Proteome of domestic pig heart tissue from an atrial fibrillation model (rows 1–214 of 2355)

Myocardial tissue was taken from domestic pigs used as a model of atrial fibrillation. Proteins were captured on beads by aggregation and processed with a differential cysteine alkylation workflow. This workflow labels reduced and reversibly oxidized cysteines with different chemical tags so that thiol redox state can be read out. Peptides were then measured by label-free data-independent acquisition.

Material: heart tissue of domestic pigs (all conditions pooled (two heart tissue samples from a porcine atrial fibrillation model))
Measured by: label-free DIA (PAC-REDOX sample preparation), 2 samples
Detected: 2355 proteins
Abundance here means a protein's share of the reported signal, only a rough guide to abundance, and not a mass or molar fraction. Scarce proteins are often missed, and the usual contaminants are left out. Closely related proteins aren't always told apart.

| rank | gene | protein id | description | amount (%) |
| --- | --- | --- | --- | --- |
| 1 | ACTA1 | A0A5S6IE01 | Actin alpha 1, skeletal muscle | 4.5 |
| 2 | MYH6 | A0A286ZXE3 | Myosin-6 | 4.2 |
| 3 | HBB | P02067 | Hemoglobin subunit beta | 2.9 |
| 4 | LDHB | P00336 | L-lactate dehydrogenase B chain | 2.2 |
| 5 | ATP5F1A | P80021 | ATP synthase F(1) complex subunit alpha, mitochondrial | 2.1 |
| 6 | ALB | A0A286ZT13 | Albumin | 2 |
| 7 | ATP5F1B | F1SLA0 | ATP synthase subunit beta | 1.7 |
| 8 | SLC25A4 | A0A286ZIE8 | ADP/ATP translocase | 1.7 |
| 9 | MDH2 | P00346 | Malate dehydrogenase, mitochondrial | 1.4 |
| 10 | MYL7 | F1SSF9 | Myosin regulatory light chain 2, atrial isoform | 1.3 |
| 11 | DES | P02540 | Desmin | 1.2 |
| 12 | CKM | Q5XLD3 | Creatine kinase M-type | 1.1 |
| 13 | TPM1 | A0A8W4FL19 | Tropomyosin 1 | 1 |
| 14 | GAPDH | P00355 | Glyceraldehyde-3-phosphate dehydrogenase | 0.96 |
| 15 | P62802 | P62802 | Histone H4 | 0.93 |
| 16 | SLC25A3 | A0A287BGP7 | Solute carrier family 25 member 3 | 0.88 |
| 17 | H2AZ2 | A0A4X1UBW2 | Histone H2A | 0.86 |
| 18 | MYL4 | F1RRT2 | Myosin light chain 4 | 0.82 |
| 19 | A0A8W4F6P2 | A0A8W4F6P2 | Ig-like domain-containing protein | 0.75 |
| 20 | HBA | P01965 | Hemoglobin subunit alpha | 0.74 |
| 21 | TNNT2 | I3LS66 | Troponin T, cardiac muscle | 0.73 |
| 22 | GOT2 | P00506 | Aspartate aminotransferase, mitochondrial | 0.73 |
| 23 | COX4I1 | I3LER5 | Cytochrome c oxidase subunit 4 | 0.72 |
| 24 | MYH7 | P79293 | Myosin-7 | 0.72 |
| 25 | A0A8W4FJA1 | A0A8W4FJA1 | Ig-like domain-containing protein | 0.7 |
| 26 | ATP5PO | Q2EN81 | ATP synthase peripheral stalk subunit OSCP, mitochondrial | 0.61 |
| 27 | MB | P02189 | Myoglobin | 0.57 |
| 28 | ACO2 | P16276 | Aconitate hydratase, mitochondrial | 0.54 |
| 29 | H1-3 | A0A5G2QML3 | Histone H2B | 0.51 |
| 30 | A0A287BAB3 | A0A287BAB3 | Ig-like domain-containing protein | 0.51 |
| 31 | HSPB1 | Q5S1U1 | Heat shock protein beta-1 | 0.51 |
| 32 | CS | P00889 | Citrate synthase, mitochondrial | 0.51 |
| 33 | H3-3A | Q71LE2 | Histone H3.3 | 0.5 |
| 34 | ACTN1 | A0A8W4FMI4 | Actinin alpha 1 | 0.49 |
| 35 | MYBPC3 | A0A5G2QJR5 | Myosin-binding protein C, cardiac-type | 0.48 |
| 36 | MT-CO2 | P50667 | Cytochrome c oxidase subunit 2 | 0.48 |
| 37 | ATP5F1C | A0A287AHM1 | ATP synthase subunit gamma | 0.48 |
| 38 | PRDX3 | A0A5G2QKD9 | Thioredoxin-dependent peroxide reductase, mitochondrial | 0.47 |
| 39 | TNNI3 | A0A8D0X9H1 | Troponin I, cardiac muscle | 0.46 |
| 40 | ATP5ME | Q9MYT8 | ATP synthase F(0) complex subunit e, mitochondrial | 0.44 |
| 41 | IDH2 | P33198 | Isocitrate dehydrogenase [NADP], mitochondrial | 0.43 |
| 42 | ATP5MF | Q95339 | ATP synthase F(0) complex subunit f, mitochondrial | 0.42 |
| 43 | ATP5PD | A0A4X1V3L8 | ATP synthase peripheral stalk subunit d, mitochondrial | 0.41 |
| 44 | ACTN2 | F1RHL9 | F-actin cross-linking protein | 0.41 |
| 45 | TF | P09571 | Serotransferrin | 0.4 |
| 46 | ATP2A2 | P11607 | Sarcoplasmic/endoplasmic reticulum calcium ATPase 2 | 0.39 |
| 47 | CYCS | P62895 | Cytochrome c | 0.39 |
| 48 | FABP3 | O02772 | Fatty acid-binding protein, heart | 0.38 |
| 49 | MYL6B | A0A4X1W943 | Myosin light chain 6B | 0.37 |
| 50 | FLNC | F1SMN5 | Filamin C | 0.37 |
| 51 | NDUFA4 | I3LJI1 | Cytochrome c oxidase subunit NDUFA4 | 0.36 |
| 52 | NPPA | P24259 | Natriuretic peptides A | 0.35 |
| 53 | NDUFV2 | A0A287BG40 | NADH dehydrogenase [ubiquinone] flavoprotein 2, mitochondrial | 0.34 |
| 54 | PKM | A0A4X1TEM7 | Pyruvate kinase | 0.33 |
| 55 | DLST | Q9N0F1 | Dihydrolipoyllysine-residue succinyltransferase component of 2-oxoglutarate dehydrogenase complex, mitochondrial | 0.33 |
| 56 | SDHB | Q007T0 | Succinate dehydrogenase [ubiquinone] iron-sulfur subunit, mitochondrial | 0.33 |
| 57 | COX6C | A1XQT2 | Cytochrome c oxidase subunit 6C | 0.33 |
| 58 | HADH | P00348 | Hydroxyacyl-coenzyme A dehydrogenase, mitochondrial | 0.33 |
| 59 | COX5B | Q5S3G4 | Cytochrome c oxidase subunit 5B, mitochondrial | 0.32 |
| 60 | CRYAB | Q7M2W6 | Alpha-crystallin B chain | 0.32 |
| 61 | COX5A | F1SJ34 | Cytochrome c oxidase subunit 5A, mitochondrial | 0.32 |
| 62 | LDB3 | A0A287AM97 | LIM domain binding 3 | 0.31 |
| 63 | VDAC2 | Q9MZ15 | Non-selective voltage-gated ion channel VDAC2 | 0.31 |
| 64 | PYGB | A0A287AL55 | Alpha-1,4 glucan phosphorylase | 0.29 |
| 65 | ATP5PB | A0A5G2RAC9 | ATP synthase subunit b | 0.29 |
| 66 | CKMT2 | Q2HYU1 | Creatine kinase S-type, mitochondrial | 0.28 |
| 67 | TUBA4A | A0A286ZNY1 | Tubulin alpha chain | 0.28 |
| 68 | MDH1 | P11708 | Malate dehydrogenase, cytoplasmic | 0.28 |
| 69 | MYL2 | Q8MHY0 | MYL2 | 0.27 |
| 70 | ACTB | Q6QAQ1 | Actin, cytoplasmic 1 | 0.27 |
| 71 | MYL3 | F1SNW4 | Myosin light chain 3 | 0.27 |
| 72 | SOD2 | A0A287A4Z2 | Superoxide dismutase | 0.26 |
| 73 | SRL | F1RK48 | Sarcalumenin | 0.26 |
| 74 | COX7A1 | Q8SPJ9 | Cytochrome c oxidase subunit 7A1, mitochondrial | 0.25 |
| 75 | NDUFS1 | A0A287ARY3 | NADH-ubiquinone oxidoreductase 75 kDa subunit, mitochondrial | 0.25 |
| 76 | UQCRFS1 | F1RNZ1 | Ubiquinol-cytochrome c reductase, Rieske iron-sulfur polypeptide 1 | 0.24 |
| 77 | PGAM1 | A0A287AJQ2 | Phosphoglycerate mutase | 0.24 |
| 78 | VDAC3 | Q29380 | Non-selective voltage-gated ion channel VDAC3 | 0.24 |
| 79 | DLAT | A0A5G2R3I6 | Acetyltransferase component of pyruvate dehydrogenase complex | 0.24 |
| 80 | A0A8W4F8U6 | A0A8W4F8U6 | Ig-like domain-containing protein | 0.24 |
| 81 | VIM | P02543 | Vimentin | 0.23 |
| 82 | HADHB | A0A4X1TSN2 | Trifunctional enzyme subunit beta, mitochondrial | 0.22 |
| 83 | CRIP2 | A0A5G2QBE4 | Cysteine-rich protein 2 | 0.22 |
| 84 | A0A8W4FKJ9 | A0A8W4FKJ9 | Ig-like domain-containing protein | 0.22 |
| 85 | UQCRC1 | A0A287A558 | Cytochrome b-c1 complex subunit 1, mitochondrial | 0.22 |
| 86 | MYH13 | F1SS66 | Myosin heavy chain 13 | 0.22 |
| 87 | CYC1 | A0A287AZF9 | Cytochrome c1, heme protein, mitochondrial | 0.22 |
| 88 | GOT1 | P00503 | Aspartate aminotransferase, cytoplasmic | 0.22 |
| 89 | TUBA1A | P02550 | Tubulin alpha-1A chain | 0.22 |
| 90 | A0A5K1VBH1 | A0A5K1VBH1 |  | 0.22 |
| 91 | VDAC1 | Q9MZ16 | Non-selective voltage-gated ion channel VDAC1 | 0.22 |
| 92 | PDHB | A0A4X1VDD8 | Pyruvate dehydrogenase E1 component subunit beta | 0.22 |
| 93 | ETFA | A0A5G2QRE7 | Electron transfer flavoprotein subunit alpha | 0.22 |
| 94 | IMMT | A0A287AMM6 | MICOS complex subunit MIC60 | 0.22 |
| 95 | K7GS22 | K7GS22 | ATP synthase F1 subunit epsilon | 0.22 |
| 96 | HSPA8 | F1S9Q3 | Heat shock protein family A (Hsp70) member 8 | 0.21 |
| 97 | APOA1 | K7GM40 | Apolipoprotein A-I | 0.21 |
| 98 | NDUFS3 | A0A286ZNN4 | NADH dehydrogenase [ubiquinone] iron-sulfur protein 3, mitochondrial | 0.21 |
| 99 | GATD3 | A0A287ANM8 | Glutamine amidotransferase class 1 domain containing 3 | 0.21 |
| 100 | PRDX6 | Q9TSX9 | Peroxiredoxin-6 | 0.21 |
| 101 | ACADM | P41367 | Medium-chain specific acyl-CoA dehydrogenase, mitochondrial | 0.2 |
| 102 | P01846 | P01846 | Ig lambda chain C region | 0.2 |
| 103 | A0A287A4Y3 | A0A287A4Y3 | Ig-like domain-containing protein | 0.2 |
| 104 | ATP5MG | A0A287A725 | ATP synthase F(0) complex subunit g, mitochondrial | 0.2 |
| 105 | ALDOA | A0A286ZYX8 | Fructose-bisphosphate aldolase | 0.2 |
| 106 | HADHA | Q29554 | Trifunctional enzyme subunit alpha, mitochondrial | 0.19 |
| 107 | ATP5F1D | A0A286ZYL7 | ATP synthase F(1) complex subunit delta, mitochondrial | 0.19 |
| 108 | LOC100620900 | A0A286ZIH3 | Elongation factor 1-alpha | 0.19 |
| 109 | SDHA | Q0QF01 | Succinate dehydrogenase [ubiquinone] flavoprotein subunit, mitochondrial | 0.19 |
| 110 | ACTA2 | A0A5G2QY90 | Actin alpha 2, smooth muscle | 0.19 |
| 111 | TUBB | Q767L7 | Tubulin beta chain | 0.18 |
| 112 | TNNC1 | P63317 | Troponin C, slow skeletal and cardiac muscles | 0.18 |
| 113 | SUCLG1 | O19069 | Succinate--CoA ligase [ADP/GDP-forming] subunit alpha, mitochondrial | 0.18 |
| 114 | PRDX2 | A0A287A690 | Peroxiredoxin-2 | 0.18 |
| 115 | UQCRC2 | A0A5G2REY8 | Cytochrome b-c1 complex subunit 2, mitochondrial | 0.18 |
| 116 | NDUFA2 | F1RGE3 | NADH dehydrogenase [ubiquinone] 1 alpha subcomplex subunit 2 | 0.18 |
| 117 | NDUFC2 | A0A480JRW3 | NADH dehydrogenase [ubiquinone] 1 subunit C2 | 0.18 |
| 118 | DCN | Q9XSD9 | Decorin | 0.18 |
| 119 | ENO3 | A0A5G2R7R6 | Beta-enolase | 0.17 |
| 120 | YWHAE | A0A287A2R9 | 14-3-3 protein epsilon | 0.16 |
| 121 | ACAT1 | I3LP02 | Acetyl-CoA acetyltransferase, mitochondrial | 0.16 |
| 122 | CSRP3 | F6Q6A7 | Cysteine and glycine rich protein 3 | 0.16 |
| 123 | MYOM2 | A0A287A887 | Myomesin 2 | 0.16 |
| 124 | PMAP-23 | A0A5G2QDH1 | Antibacterial protein | 0.16 |
| 125 | NNT | A0A287B1U9 | NAD(P) transhydrogenase, mitochondrial | 0.16 |
| 126 | SLC25A11 | A0A287AN76 | Mitochondrial 2-oxoglutarate/malate carrier protein | 0.15 |
| 127 | LOC396685 | F1SCD0 | Serpin domain-containing protein | 0.15 |
| 128 | NDUFB11 | A0A287BMW6 | NADH dehydrogenase [ubiquinone] 1 beta subcomplex subunit 11, mitochondrial | 0.15 |
| 129 | PGK1 | F1RPH0 | Phosphoglycerate kinase | 0.15 |
| 130 | UQCR10 | Q2EN79 | Complex III subunit 9 | 0.15 |
| 131 | NDUFA13 | A0A8D1NRT6 | NADH dehydrogenase [ubiquinone] 1 alpha subcomplex subunit 13 | 0.15 |
| 132 | HSPA9 | A0A287ADJ2 | Stress-70 protein, mitochondrial | 0.15 |
| 133 | HSPD1 | A0A4X1VDY5 | 60 kDa heat shock protein, mitochondrial | 0.15 |
| 134 | IDH3A | P56471 | Isocitrate dehydrogenase [NAD] subunit alpha, mitochondrial | 0.15 |
| 135 | YWHAZ | F2Z558 | Tyrosine 3-monooxygenase/tryptophan 5-monooxygenase activation protein zeta | 0.15 |
| 136 | NDUFB4 | A0A4X1T6M0 | NADH dehydrogenase [ubiquinone] 1 beta subcomplex subunit 4 | 0.15 |
| 137 | NDUFB10 | I3LDC3 | NADH dehydrogenase [ubiquinone] 1 beta subcomplex subunit 10 | 0.15 |
| 138 | DLD | A0A5G2QPK6 | Dihydrolipoyl dehydrogenase | 0.15 |
| 139 | NDUFA9 | F1SL07 | NADH dehydrogenase [ubiquinone] 1 alpha subcomplex subunit 9, mitochondrial | 0.14 |
| 140 | ETFB | Q6UAQ8 | Electron transfer flavoprotein subunit beta | 0.14 |
| 141 | ECHS1 | A0A287AA21 | Enoyl-CoA hydratase, mitochondrial | 0.14 |
| 142 | PLN | P61013 | Phospholamban | 0.14 |
| 143 | HSP90AA1 | O02705 | Heat shock protein HSP 90-alpha | 0.14 |
| 144 | NDUFS8 | A0A286ZUN9 | NADH dehydrogenase [ubiquinone] iron-sulfur protein 8, mitochondrial | 0.14 |
| 145 | TPI1 | D0G7F6 | Triosephosphate isomerase | 0.14 |
| 146 | FHL2 | A0A287AH53 | Four and a half LIM domains 2 | 0.14 |
| 147 | PPIA | P62936 | Peptidyl-prolyl cis-trans isomerase A | 0.14 |
| 148 | COX6B | A0A4X1TG97 | Cytochrome c oxidase subunit | 0.13 |
| 149 | MYOM1 | A0A480KXA1 | Myomesin-1 | 0.13 |
| 150 | ACADL | P79274 | Long-chain specific acyl-CoA dehydrogenase, mitochondrial | 0.13 |
| 151 | NDUFV1 | A0A4X1SZP7 | NADH dehydrogenase [ubiquinone] flavoprotein 1, mitochondrial | 0.13 |
| 152 | MSN | A0A287AK19 | Moesin | 0.13 |
| 153 | MYH3 | A0A5G2QTZ6 | Myosin heavy chain 3 | 0.13 |
| 154 | CD36 | A0A287AIJ7 | Platelet glycoprotein 4 | 0.12 |
| 155 | ACAA2 | D0G0B3 | 3-ketoacyl-CoA thiolase, mitochondrial | 0.12 |
| 156 | TGM2 | A0A8D1Z1H8 | Protein-glutamine gamma-glutamyltransferase 2 | 0.12 |
| 157 | PEBP1 | A0A4X1TTH9 | Phosphatidylethanolamine-binding protein 1 | 0.12 |
| 158 | SUCLA2 | F1RK10 | Succinate--CoA ligase [ADP-forming] subunit beta, mitochondrial | 0.12 |
| 159 | PDLIM5 | A0A287A3D2 | PDZ and LIM domain 5 | 0.12 |
| 160 | COL6A2 | I3LQ84 | Collagen alpha-2(VI) chain | 0.12 |
| 161 | A0A5G2QXT5 | A0A5G2QXT5 | Ig-like domain-containing protein | 0.12 |
| 162 | HSD17B10 | K7GP28 | 3-hydroxyacyl-CoA dehydrogenase type-2 | 0.11 |
| 163 | IPO5 | A0A5G2RIC0 | Importin 5 | 0.11 |
| 164 | ATP5MK | A0A4X1TQQ5 | ATP synthase membrane subunit k | 0.11 |
| 165 | SUCLG2 | P53590 | Succinate--CoA ligase [GDP-forming] subunit beta, mitochondrial | 0.11 |
| 166 | DYNC1I2 | A0A287AY28 | Cytoplasmic dynein 1 intermediate chain 2 | 0.11 |
| 167 | TUBB6 | A0A287B749 | Tubulin beta chain | 0.11 |
| 168 | NPPB | P07634 | Natriuretic peptides B | 0.11 |
| 169 | GPI | P08059 | Glucose-6-phosphate isomerase | 0.11 |
| 170 | UQCRQ | A0A4X1UYT9 | Cytochrome b-c1 complex subunit 8 | 0.11 |
| 171 | NDUFA5 | A0A287BAW0 | NADH dehydrogenase [ubiquinone] 1 alpha subcomplex subunit 5 | 0.11 |
| 172 | A0A287A608 | A0A287A608 |  | 0.11 |
| 173 | UBC | P0CG68 | Polyubiquitin-C | 0.11 |
| 174 | LOC110255331 | A0A286ZVQ0 | Uncharacterized protein | 0.11 |
| 175 | ANXA5 | F2Z5C1 | Annexin | 0.11 |
| 176 | SLC25A12 | A0A5G2QQF8 | Solute carrier family 25 member 12 | 0.1 |
| 177 | SCN3A | A0A287ANB2 | Sodium channel protein | 0.1 |
| 178 | NIPSNAP2 | A0A287ABB8 | Nipsnap homolog 2 | 0.1 |
| 179 | HSPE1 | A0A8W4FL80 | 10 kDa heat shock protein, mitochondrial | 0.1 |
| 180 | COL6A1 | A0A5G2Q7R0 | Collagen alpha-1(VI) chain | 0.1 |
| 181 | MYOZ2 | Q1AG08 | Calsarcin 1 | 0.1 |
| 182 | ACADVL | A0A5G2R3E4 | Very long-chain specific acyl-CoA dehydrogenase, mitochondrial | 0.1 |
| 183 | MTERF3 | A0A286ZPR8 | Cytochrome b-c1 complex subunit 7 | 0.1 |
| 184 | NDUFS7 | A0A287B9B0 | NADH dehydrogenase [ubiquinone] iron-sulfur protein 7, mitochondrial | 0.1 |
| 185 | LGALS1 | A0A4X1V4X4 | Galectin 1 | 0.099 |
| 186 | MYL1 | A0A8D0VIH6 | Myosin light chain 1/3, skeletal muscle isoform | 0.098 |
| 187 | PFN1 | A0A5G2R9A9 | Profilin | 0.097 |
| 188 | CDH13 | A0A5G2QF74 | Cadherin-13 | 0.097 |
| 189 | NDUFS2 | A0A5G2R3N7 | NADH dehydrogenase [ubiquinone] iron-sulfur protein 2, mitochondrial | 0.096 |
| 190 | PHB1 | F2Z543 | Prohibitin | 0.095 |
| 191 | K9IVI1 | K9IVI1 |  | 0.093 |
| 192 | TUFM | F1RFI1 | Elongation factor Tu | 0.093 |
| 193 | ADIPOQ | A0A287AHI7 | Adiponectin, C1Q and collagen domain containing | 0.092 |
| 194 | NDUFA8 | F1SLR1 | NADH dehydrogenase [ubiquinone] 1 alpha subcomplex subunit 8 | 0.092 |
| 195 | PR39 | P80054 | Antibacterial protein PR-39 | 0.091 |
| 196 | A0A8D2BHE8 | A0A8D2BHE8 | Uncharacterized protein | 0.09 |
| 197 | AIFM1 | A0A5G2QQE8 | Apoptosis-inducing factor 1, mitochondrial | 0.089 |
| 198 | CASQ2 | F1SAW8 | Calsequestrin | 0.089 |
| 199 | TPM2 | A0A287AN33 | Tropomyosin 2 | 0.086 |
| 200 | PHB2 | A0A287B037 | Prohibitin | 0.086 |
| 201 | HSPA1B | Q6S4N2 | Heat shock 70 kDa protein 1B | 0.086 |
| 202 | COL6A3 | A0A286ZVG7 | Collagen alpha-3(VI) chain | 0.084 |
| 203 | CKB | Q29594 | Creatine kinase B-type | 0.083 |
| 204 | BDH1 | F1SQX8 | D-beta-hydroxybutyrate dehydrogenase, mitochondrial | 0.082 |
| 205 | A0A8W4FCQ5 | A0A8W4FCQ5 | Histone H2B | 0.082 |
| 206 | NDUFB7 | F1SCH1 | NADH dehydrogenase [ubiquinone] 1 beta subcomplex subunit 7 | 0.082 |
| 207 | ACSL1 | A0A287BM44 | Long-chain-fatty-acid--CoA ligase | 0.081 |
| 208 | FAM162A | A0A8D0PQ51 | Protein FAM162A | 0.081 |
| 209 | ANXA2 | P19620 | Annexin A2 | 0.08 |
| 210 | CAMK2D | Q95266 | Calcium/calmodulin-dependent protein kinase type II subunit delta | 0.08 |
| 211 | PZP | A0A287AG58 | Pregnancy zone protein | 0.079 |
| 212 | LUM | F1SQ09 | Lumican | 0.079 |
| 213 | ALDOC | A0A287B8Z2 | Fructose-bisphosphate aldolase | 0.078 |
| 214 | NDUFA10 | F1SIS9 | NADH dehydrogenase [ubiquinone] 1 alpha subcomplex subunit 10, mitochondrial | 0.077 |

Sarcomeric proteins (actin, cardiac myosins, troponins, desmin) and mitochondrial energy-metabolism enzymes such as ATP synthase subunits, the ADP/ATP translocase and malate dehydrogenase lead the list, as expected for working myocardium. The atrial isoforms of myosin light chains, MYL7 and MYL4, rank high, consistent with atrial tissue. Hemoglobin, albumin, serotransferrin and immunoglobulin domains come from blood retained in the tissue.